# Pseudomonas aeruginosa Putative membrane protein (PA14_63840) [A0A0H2ZI22]

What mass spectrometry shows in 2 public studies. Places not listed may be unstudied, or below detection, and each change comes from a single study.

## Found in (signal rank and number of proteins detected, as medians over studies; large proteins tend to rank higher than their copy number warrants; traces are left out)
* pellicle biofilm; rank 1300 of 1800 (1 study)
* cultured cells; rank 2400 of 4400 (1 study)

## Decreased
* Pseudomonas aeruginosa UCBPP-PA14 cells in MOPS minimal medium | nutrient-replete growth vs 48 h nitrogen starvation | 9.1-fold (n=4)